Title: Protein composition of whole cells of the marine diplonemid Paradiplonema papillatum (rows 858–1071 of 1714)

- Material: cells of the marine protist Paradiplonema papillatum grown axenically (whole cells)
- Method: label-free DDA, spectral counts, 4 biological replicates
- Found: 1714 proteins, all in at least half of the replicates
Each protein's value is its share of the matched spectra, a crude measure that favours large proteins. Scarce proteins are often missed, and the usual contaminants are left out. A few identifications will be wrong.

- DIPPA_10736.mRNA.1 [0.028%]
- DIPPA_18518.mRNA.1 (Leucine aminopeptidase 1) [0.028%]
- DIPPA_12000.mRNA.1 (hypothetical protein) [0.028%]
- DIPPA_21987.mRNA.1 (Pyrophosphate-fructose 6-phosphate 1-phosphotransferase (Ppi-dependent phosphofructokinase)) [0.028%]
- DIPPA_00069.mRNA.3 [0.028%]
- DIPPA_01194.mRNA.1 (Prolyl endopeptidase) [0.028%]
- DIPPA_15678.mRNA.1 (Caltractin) [0.028%]
- DIPPA_26227.mRNA.1 (Ubiquitin-conjugating enzyme E2 10) [0.028%]
- DIPPA_18028.mRNA.1 (Protein ABHD14A OS_Mus musculus GN_Abhd14a PE_1 SV_2) [0.028%]
- DIPPA_10368.mRNA.1 (ATP-dependent protease subunit HslV) [0.028%]
- DIPPA_01639.mRNA.1 (Protein wos2) [0.028%]
- DIPPA_23421.mRNA.1 (Formate--tetrahydrofolate ligase) [0.028%]
- DIPPA_28415.mRNA.1 (Protein psi1) [0.028%]
- DIPPA_12074.mRNA.1 (C-Myc-binding protein homolog) [0.028%]
- DIPPA_31010.mRNA.1 [0.028%]
- DIPPA_08343.mRNA.1 (Prolycopene isomerase chloroplastic) [0.028%]
- DIPPA_06112.mRNA.1 (NADH-cytochrome b5 reductase 2) [0.027%]
- DIPPA_12992.mRNA.1 (Peptidyl-prolyl cis-trans isomerase B) [0.027%]
- DIPPA_29412.mRNA.1 [0.027%]
- DIPPA_05106.mRNA.1 (hypothetical protein) [0.027%]
- DIPPA_20154.mRNA.1 (hypothetical protein) [0.027%]
- DIPPA_30380.mRNA.1 (Bifunctional protein FolD) [0.027%]
- DIPPA_13981.mRNA.1 (Endochitinase 46) [0.027%]
- DIPPA_10886.mRNA.1 (Rhamnolipids biosynthesis 3-oxoacyl-[acyl-carrier-protein] reductase) [0.027%]
- DIPPA_20680.mRNA.1 (Aldehyde dehydrogenase) [0.027%]
- DIPPA_01433.mRNA.1 [0.027%]
- DIPPA_16593.mRNA.1 (Macrophage infectivity potentiator) [0.027%]
- DIPPA_35940.mRNA.1 (Polyadenylate-binding protein-interacting protein 8) [0.027%]
- DIPPA_00913.mRNA.1 (Ribose-phosphate pyrophosphokinase 4) [0.027%]
- DIPPA_29265.mRNA.1 (Fatty acid transporter protein) [0.027%]
- DIPPA_04884.mRNA.1 [0.027%]
- DIPPA_30245.mRNA.1 (Cysteine proteinase) [0.027%]
- DIPPA_00719.mRNA.1 (hypothetical protein) [0.027%]
- DIPPA_21420.mRNA.1 (V-type proton ATPase 16 kDa proteolipid subunit) [0.027%]
- DIPPA_26593.mRNA.1 (Eukaryotic peptide chain release factor GTP-binding subunit) [0.027%]
- DIPPA_07221.mRNA.1 (Uncharacterized protein At2g34160) [0.027%]
- DIPPA_23460.mRNA.1 [0.026%]
- DIPPA_31488.mRNA.1 (60S ribosomal protein L22) [0.026%]
- DIPPA_12607.mRNA.1 [0.026%]
- DIPPA_30222.mRNA.1 (hypothetical protein) [0.026%]
- DIPPA_12342.mRNA.1 (hypothetical protein) [0.026%]
- DIPPA_21828.mRNA.1 (Glutamine--tRNA ligase) [0.026%]
- DIPPA_12058.mRNA.1 (hypothetical protein) [0.026%]
- DIPPA_07178.mRNA.1 [0.026%]
- DIPPA_18156.mRNA.1 (hypothetical protein) [0.026%]
- DIPPA_23482.mRNA.1 [0.026%]
- DIPPA_28328.mRNA.1 (hypothetical protein) [0.026%]
- DIPPA_11231.mRNA.1 (Splicing factor U2af small subunit B) [0.026%]
- DIPPA_02144.mRNA.1 (Protein disulfide-isomerase) [0.026%]
- DIPPA_19936.mRNA.1 (hypothetical protein) [0.026%]
- DIPPA_18552.mRNA.1 (hypothetical protein) [0.026%]
- DIPPA_12962.mRNA.1 (Adenylosuccinate lyase) [0.026%]
- DIPPA_21176.mRNA.1 [0.026%]
- DIPPA_22077.mRNA.1 (hypothetical protein) [0.026%]
- DIPPA_23626.mRNA.1 (Ras-related protein Rab-1A) [0.026%]
- DIPPA_31259.mRNA.1 (ADP-ribosylation factor-like protein 8) [0.026%]
- DIPPA_58023.mRNA.1 (Kinesin-like protein) [0.025%]
- DIPPA_06565.mRNA.2 [0.025%]
- DIPPA_07168.mRNA.1 (Sulfite reductase) [0.025%]
- DIPPA_28810.mRNA.1 (Actin-interacting protein 1) [0.025%]
- DIPPA_10725.mRNA.1 (hypothetical protein) [0.025%]
- DIPPA_11886.mRNA.1 (Neutral alpha-glucosidase AB) [0.025%]
- DIPPA_16649.mRNA.1 (scyllo-inositol 2-dehydrogenase (NAD(+))) [0.025%]
- DIPPA_08451.mRNA.1 (Calcineurin subunit B) [0.025%]
- DIPPA_06996.mRNA.1 (hypothetical protein) [0.025%]
- DIPPA_06635.mRNA.1 [0.025%]
- DIPPA_06098.mRNA.1 (Probable maleylacetoacetate isomerase 2) [0.025%]
- DIPPA_11114.mRNA.1 (hypothetical protein) [0.025%]
- DIPPA_24372.mRNA.1 (hypothetical protein) [0.025%]
- DIPPA_01916.mRNA.1 [0.025%]
- DIPPA_20032.mRNA.1 (Proteasome subunit beta type-2) [0.025%]
- DIPPA_05902.mRNA.1 (Phosphoserine aminotransferase) [0.024%]
- DIPPA_22099.mRNA.1 (Coatomer subunit delta-1) [0.024%]
- DIPPA_35362.mRNA.1 (Uncharacterized RNA-binding protein C328.05) [0.024%]
- DIPPA_18293.mRNA.1 (hypothetical protein) [0.024%]
- DIPPA_30431.mRNA.1 (Protein BOBBER 1) [0.024%]
- DIPPA_14989.mRNA.1 (hypothetical protein) [0.024%]
- DIPPA_63332.mRNA.1 (Glycine-rich protein 2, putative) [0.024%]
- DIPPA_10954.mRNA.1 (Putative aldehyde dehydrogenase DhaS) [0.024%]
- DIPPA_27239.mRNA.1 (Centromere/microtubule-binding protein cbf5) [0.024%]
- DIPPA_15019.mRNA.1 (hypothetical protein) [0.024%]
- DIPPA_04118.mRNA.1 (Methylglutaconyl-CoA hydratase mitochondrial) [0.024%]
- DIPPA_00430.mRNA.1 (Heat shock protein homolog SSE1) [0.024%]
- DIPPA_27624.mRNA.1 [0.024%]
- DIPPA_21385.mRNA.1 (26S proteasome non-ATPase regulatory subunit 3) [0.024%]
- DIPPA_24661.mRNA.1 (putative translation elongation factor 1-beta) [0.024%]
- DIPPA_28526.mRNA.1 (Probable coatomer subunit zeta) [0.024%]
- DIPPA_01286.mRNA.1 [0.024%]
- DIPPA_19139.mRNA.1 (Twinfilin) [0.024%]
- DIPPA_16301.mRNA.1 (V-type proton ATPase subunit F) [0.024%]
- DIPPA_04117.mRNA.1 [0.024%]
- DIPPA_27768.mRNA.1 (conserved Plasmodium protein unknown function) [0.024%]
- DIPPA_09698.mRNA.1 [0.024%]
- DIPPA_22703.mRNA.1 (Transmembrane 9 superfamily member 7) [0.023%]
- DIPPA_35941.mRNA.1 (Cytidylate kinase) [0.023%]
- DIPPA_31400.mRNA.1 (Chaperonin HSP60 mitochondrial) [0.023%]
- DIPPA_02099.mRNA.1 [0.023%]
- DIPPA_24115.mRNA.1 [0.023%]
- TR37554__c2_g1_i1__m.4638 (#MITO 0 #PFAM PF04417.7 DUF501 Protein of unknown function (DUF501) #BLASTP_UNIREF90 -) [0.023%]
- DIPPA_03380.mRNA.1 (Peptidyl-prolyl cis-trans isomerase FKBP12) [0.023%]
- DIPPA_02278.mRNA.2 (Cullin-associated NEDD8-dissociated protein 1) [0.023%]
- DIPPA_19873.mRNA.1 (Glutathione s-transferase kappa 2) [0.023%]
- DIPPA_00944.mRNA.1 [0.023%]
- DIPPA_34779.mRNA.1 (Calreticulin) [0.022%]
- DIPPA_09112.mRNA.1 (26S proteasome non-ATPase regulatory subunit 13 homolog A) [0.022%]
- DIPPA_08623.mRNA.1 (Probable protein phosphatase 2C 5) [0.022%]
- DIPPA_27574.mRNA.1 [0.022%]
- DIPPA_25253.mRNA.1 (Putative serine protease F56F10.1) [0.022%]
- DIPPA_12732.mRNA.1 [0.022%]
- DIPPA_23975.mRNA.1 (Protein disulfide-isomerase like 2-1) [0.022%]
- DIPPA_29006.mRNA.1 (hypothetical protein PTSG_04950) [0.022%]
- DIPPA_03985.mRNA.1 (Phosphoribosylformylglycinamidine synthase) [0.022%]
- DIPPA_16046.mRNA.1 (Proteasome subunit beta type-4) [0.022%]
- DIPPA_32377.mRNA.1 (GTP-binding protein 128up) [0.022%]
- DIPPA_19789.mRNA.1 (NADP-dependent 3-hydroxy acid dehydrogenase YdfG) [0.022%]
- DIPPA_13472.mRNA.1 (GILT-like protein C02D5.2) [0.022%]
- DIPPA_20300.mRNA.1 (Phosphomannomutase) [0.022%]
- DIPPA_12261.mRNA.1 (hypothetical protein) [0.022%]
- DIPPA_12456.mRNA.1 (hypothetical protein) [0.022%]
- DIPPA_13368.mRNA.1 (Cystatin-A2) [0.022%]
- DIPPA_12040.mRNA.1 [0.022%]
- DIPPA_25271.mRNA.1 (Phosphatidylinositol 4-phosphate 5-kinase 2) [0.022%]
- DIPPA_21017.mRNA.1 [0.022%]
- DIPPA_21395.mRNA.1 (50S ribosomal protein L7/L12) [0.022%]
- DIPPA_00410.mRNA.1 (Deoxyribose-phosphate aldolase 1) [0.022%]
- DIPPA_05951.mRNA.1 (40S ribosomal protein SA) [0.022%]
- DIPPA_00520.mRNA.1 (ATP-dependent protease ATPase subunit HslU1) [0.022%]
- DIPPA_70045.mRNA.1 (delta 1-pyrroline-5-carboxylate synthase) [0.022%]
- DIPPA_26988.mRNA.1 (Glutathione S-transferase class-mu 26 kDa isozyme 1) [0.022%]
- DIPPA_03621.mRNA.1 (Probable 3-hydroxyisobutyrate dehydrogenase mitochondrial) [0.022%]
- DIPPA_00606.mRNA.1 (hypothetical protein DQ04_01031100) [0.022%]
- DIPPA_10404.mRNA.1 (Uridine 5'-monophosphate synthase) [0.022%]
- DIPPA_34758.mRNA.1 (Calreticulin) [0.022%]
- DIPPA_18299.mRNA.1 (hypothetical protein) [0.022%]
- DIPPA_14469.mRNA.1 (hypothetical protein) [0.022%]
- DIPPA_19687.mRNA.1 (hypothetical protein) [0.022%]
- DIPPA_13413.mRNA.1 (hypothetical protein) [0.022%]
- DIPPA_32809.mRNA.1 (Phosphoglycerate kinase glycosomal) [0.022%]
- DIPPA_05613.mRNA.1 (hypothetical protein) [0.022%]
- DIPPA_07351.mRNA.1 (H/ACA ribonucleoprotein complex subunit 2) [0.022%]
- DIPPA_02225.mRNA.1 (hypothetical protein) [0.022%]
- DIPPA_06681.mRNA.1 [0.022%]
- DIPPA_20528.mRNA.1 [0.021%]
- DIPPA_34031.mRNA.1 (Molybdenum cofactor biosynthesis protein 1) [0.021%]
- DIPPA_05869.mRNA.1 (60S ribosomal protein L22) [0.021%]
- DIPPA_24866.mRNA.1 (Myosin-11) [0.021%]
- DIPPA_02754.mRNA.1 (hypothetical protein) [0.021%]
- DIPPA_27862.mRNA.1 [0.021%]
- DIPPA_07729.mRNA.1 (Protein phosphatase PP2A regulatory subunit A) [0.021%]
- DIPPA_30847.mRNA.1 (hypothetical protein) [0.021%]
- DIPPA_12542.mRNA.1 (Carnitine O-acetyltransferase mitochondrial) [0.021%]
- DIPPA_08795.mRNA.1 (RuvB-like helicase 2) [0.021%]
- DIPPA_15584.mRNA.1 (ABC transporter F family member 1) [0.021%]
- DIPPA_27979.mRNA.1 (Sorting nexin 1) [0.021%]
- DIPPA_13986.mRNA.1 (26S proteasome non-ATPase regulatory subunit 7 homolog B) [0.02%]
- DIPPA_21117.mRNA.1 (Ubiquitin-conjugating enzyme E2 36) [0.02%]
- DIPPA_05148.mRNA.1 (Cocaine esterase) [0.02%]
- DIPPA_27234.mRNA.1 [0.02%]
- DIPPA_08935.mRNA.1 (Inositol-3-phosphate synthase) [0.02%]
- DIPPA_34975.mRNA.1 (Disulfide-bond oxidoreductase YghU) [0.02%]
- DIPPA_03090.mRNA.1 (Peroxiredoxin-2E-2 chloroplastic) [0.02%]
- DIPPA_04885.mRNA.1 (Myosin heavy chain kinase A) [0.02%]
- DIPPA_18486.mRNA.1 (hypothetical protein) [0.02%]
- DIPPA_16624.mRNA.1 [0.02%]
- DIPPA_15346.mRNA.1 (hypothetical protein) [0.02%]
- DIPPA_14995.mRNA.1 [0.02%]
- DIPPA_07078.mRNA.1 (Probable 26S proteasome non-ATPase regulatory subunit 8) [0.02%]
- DIPPA_24602.mRNA.1 (Transmembrane emp24 domain-containing protein A) [0.02%]
- DIPPA_17844.mRNA.1 (CTP synthase) [0.02%]
- DIPPA_28518.mRNA.1 [0.02%]
- DIPPA_18052.mRNA.1 (FMN-dependent NADH-azoreductase) [0.02%]
- DIPPA_06385.mRNA.1 (Protein disulfide-isomerase 2-3) [0.02%]
- DIPPA_24015.mRNA.1 (hypothetical protein) [0.02%]
- DIPPA_04233.mRNA.1 (FK506-binding protein 5) [0.02%]
- DIPPA_20940.mRNA.1 (26S proteasome non-ATPase regulatory subunit 6 homolog) [0.02%]
- DIPPA_06130.mRNA.1 (Glyoxylase B2) [0.02%]
- DIPPA_27906.mRNA.1 (Putative pterin-4-alpha-carbinolamine dehydratase) [0.02%]
- DIPPA_31065.mRNA.1 (Aldose reductase A) [0.02%]
- DIPPA_00509.mRNA.1 (Bifunctional aspartokinase/homoserine dehydrogenase 2 chloroplastic) [0.02%]
- DIPPA_25713.mRNA.1 (Methylthioribose-1-phosphate isomerase) [0.02%]
- DIPPA_15533.mRNA.1 (Congested-like trachea protein) [0.02%]
- DIPPA_28113.mRNA.1 (Flagellar calcium-binding protein) [0.02%]
- DIPPA_08794.mRNA.1 [0.019%]
- TR63202__c2_g2_i3__m.10084 (#MITO 1 HMMTOP #PFAM PF02171.12 Piwi Piwi domain) [0.019%]
- DIPPA_28404.mRNA.1 (GDP-mannose 4 6 dehydratase 2) [0.019%]
- DIPPA_12641.mRNA.1 (Vesicle-fusing ATPase) [0.019%]
- DIPPA_07238.mRNA.1 [0.019%]
- DIPPA_14244.mRNA.1 (Ras-related protein Rab-32A) [0.019%]
- DIPPA_05852.mRNA.1 (Short-chain-enoyl-CoA hydratase) [0.019%]
- DIPPA_27190.mRNA.1 (26S protease regulatory subunit 6B homolog) [0.019%]
- DIPPA_33467.mRNA.1 (hypothetical protein conserved) [0.019%]
- DIPPA_19266.mRNA.1 (Periplasmic beta-glucosidase) [0.019%]
- DIPPA_08737.mRNA.1 (Eukaryotic translation initiation factor 3 subunit D-1) [0.019%]
- DIPPA_16031.mRNA.1 (hypothetical protein) [0.019%]
- DIPPA_15126.mRNA.1 (Cysteine-rich receptor-like protein kinase 40) [0.019%]
- DIPPA_04756.mRNA.1 [0.019%]
- DIPPA_15338.mRNA.1 (hypothetical protein) [0.019%]
- DIPPA_22075.mRNA.1 [0.019%]
- DIPPA_18079.mRNA.1 [0.019%]
- DIPPA_29898.mRNA.1 (hypothetical protein) [0.019%]
- DIPPA_22507.mRNA.1 (Phosphoribosylaminoimidazole-succinocarboxamide synthase) [0.019%]
- DIPPA_25976.mRNA.1 (hypothetical protein) [0.019%]
- DIPPA_08621.mRNA.1 (N-terminal acetyltransferase A complex subunit nat1) [0.019%]
- DIPPA_26287.mRNA.1 (Histone H2B.1) [0.019%]
- DIPPA_14071.mRNA.1 (Catalase-peroxidase 2) [0.019%]
- DIPPA_08877.mRNA.1 (hypothetical protein) [0.019%]
- DIPPA_65507.mRNA.1 (10 kDa heat shock protein) [0.019%]
- DIPPA_17700.mRNA.1 (Cystathionine beta-lyase chloroplastic) [0.019%]
- DIPPA_32306.mRNA.1 (Extracellular signal-regulated kinase 2) [0.019%]
- DIPPA_03783.mRNA.1 (Tubulin alpha chain) [0.018%]
- DIPPA_05562.mRNA.1 (DNA topoisomerase 1) [0.018%]
- DIPPA_35442.mRNA.1 (Fumarate hydratase class I aerobic) [0.018%]
- DIPPA_02074.mRNA.1 (Cyclase-associated protein 1) [0.018%]
- DIPPA_23340.mRNA.1 (hypothetical protein) [0.018%]